# RBSN – Uncharacterized protein, Gallus gallus

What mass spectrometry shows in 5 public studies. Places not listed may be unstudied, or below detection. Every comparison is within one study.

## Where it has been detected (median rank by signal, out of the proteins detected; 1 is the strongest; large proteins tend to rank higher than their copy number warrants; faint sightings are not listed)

- brain [no. 2400 of 6300 (1 study)]
- midbrain [no. 2700 of 5800 (1 study)]
- chondrogenic micromass culture [no. 3300 of 5900 (1 study)]
- DT40 cells [no. 4000 of 6100 (1 study)]

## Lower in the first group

- day 6 vs day 1 of chondrogenic culture — chondrogenic micromass cultures from chicken embryonic limb bud chondroprogenitor cells — 1.6-fold (n=3)

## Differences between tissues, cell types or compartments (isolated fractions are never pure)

- migrasomes (collagen) vs cell body — Gallus gallus embryo cells — 1.5-fold lower (n=3)
- migrasomes (trypsin) vs cell body — Gallus gallus embryo cells — 1.8-fold lower (n=2)